**RRAS – RAS related in Felis catus**

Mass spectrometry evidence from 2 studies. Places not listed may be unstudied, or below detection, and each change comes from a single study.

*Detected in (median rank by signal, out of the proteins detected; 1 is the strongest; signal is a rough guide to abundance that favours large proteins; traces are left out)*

adipose tissue | rank 120 of 350 (1 study)
connective tissue | rank 510 of 1800 (1 study)
renal cortex | rank 1000 of 2600 (1 study)
skeletal muscle | rank 1300 of 2100 (1 study)
renal medulla | rank 1500 of 2400 (1 study)